== Small molecules identified in Edwardsiella tarda ATCC 15947 cells incubated in M9 minimal medium ==

Edwardsiella tarda is a Gram-negative bacterium of the order Enterobacterales that causes disease in fish and occasionally in people. Cells of a multidrug-resistant reference strain were grown overnight in rich broth, washed and then held for five hours in M9 minimal salts medium without any added arginine. They served as the untreated control in a study of how extra L-arginine makes the bacterium more sensitive to chloramphenicol. Metabolism was stopped with cold methanol, and the small molecules were extracted in methanol and identified by liquid chromatography with tandem mass spectrometry.

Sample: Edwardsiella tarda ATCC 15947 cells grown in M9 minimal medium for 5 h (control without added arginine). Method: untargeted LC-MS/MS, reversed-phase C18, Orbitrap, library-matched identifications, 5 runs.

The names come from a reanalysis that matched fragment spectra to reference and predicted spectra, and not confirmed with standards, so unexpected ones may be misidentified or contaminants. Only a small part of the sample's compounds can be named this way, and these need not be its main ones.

compound	runs_identified_in
FMN	5/5
Riboflavin	5/5
3'-Dephosphocoenzyme A	3/5
Guanosine	3/5
Tryptophan	2/5

Most of the compounds named are cofactors or building blocks that growing bacteria commonly make: the flavins riboflavin and FMN, the coenzyme A precursor 3'-dephospho-CoA, the nucleoside guanosine and the amino acid tryptophan. Identifications come from matching fragment spectra to libraries, so the list is short. A common metabolite that was not detected may still be present in the cells.